Drosophila melanogaster wal Electron transfer flavoprotein subunit alpha

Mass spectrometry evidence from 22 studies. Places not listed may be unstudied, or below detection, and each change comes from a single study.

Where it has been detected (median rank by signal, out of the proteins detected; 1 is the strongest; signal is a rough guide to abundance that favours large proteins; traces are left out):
S2R+ cells — no. 120 of 4200 (1 study)
head — no. 180 of 5300 (3 studies, 140 to 380)
whole body — no. 190 of 3100 (3 studies, 160 to 240)
flight muscle — no. 170 of 2200 (1 study)
embryo — no. 180 of 1600 (1 study)
larva — no. 410 of 5100 (2 studies, 380 to 440)
prepupa — no. 530 of 6900 (1 study)
trachea — no. 180 of 700 (1 study)
midgut — no. 310 of 1400 (3 studies, 160 to 310)
testis — no. 680 of 5700 (1 study)
S2 cells — no. 420 of 1400 (1 study)
S2 cells (Drosophila melanogaster with Cricket paralysis virus) — no. 430 of 1400 (1 study)
female reproductive tract — no. 620 of 1700 (1 study)
male accessory gland — no. 680 of 1500 (1 study)

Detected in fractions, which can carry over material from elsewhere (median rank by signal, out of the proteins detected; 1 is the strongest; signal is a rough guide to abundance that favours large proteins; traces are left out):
L2-4 cells, membranes — no. 210 of 3900 (1 study)
L2-4 cells, soluble nuclear extract — no. 310 of 3800 (1 study)
L2-4 cells, chromatin — no. 390 of 3400 (1 study)
S2 cells, lipid droplets — no. 470 of 4100 (1 study)
L2-4 cells, final pellet — no. 520 of 3300 (1 study)
L2-4 cells, cytoplasm — no. 570 of 3300 (1 study)
brain, mitochondria — no. 590 of 2000 (1 study)

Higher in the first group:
dissected guts of adult female Drosophila melanogaster | P. entomophila infection (16 h) vs uninfected | 1.6× (n=5)

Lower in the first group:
indirect flight muscles of adult Drosophila melanogaster | salm knockdown vs wild type | 1.8× (n=2)

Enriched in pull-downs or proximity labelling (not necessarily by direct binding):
NeutrAvidin pull-downs of biotinylated proteins from fat body of Drosophila melanogaster larvae 6 h after wing imaginal disc ablation | Golgi Mgat2-TurboID vs cytosolic V5-TurboID labeling | 3.4× (n=3)
NeutrAvidin pull-downs of biotinylated proteins from fat body of Drosophila melanogaster larvae 6 h after wing imaginal disc ablation | ER BirA*G3-ER vs cytosolic V5-TurboID labeling | 3.8× (n=3)
NeutrAvidin pull-downs of biotinylated proteins from fat body of Drosophila melanogaster larvae 0 h after wing imaginal disc ablation | Golgi Mgat2-TurboID vs cytosolic V5-TurboID labeling | 2.4× (n=3)
NeutrAvidin pull-downs of biotinylated proteins from fat body of Drosophila melanogaster larvae 0 h after wing imaginal disc ablation | ER BirA*G3-ER vs cytosolic V5-TurboID labeling | 4.5× (n=3)

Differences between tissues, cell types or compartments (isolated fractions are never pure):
Drosophila melanogaster | jump muscle vs flight muscle | 3.3× lower (n=2)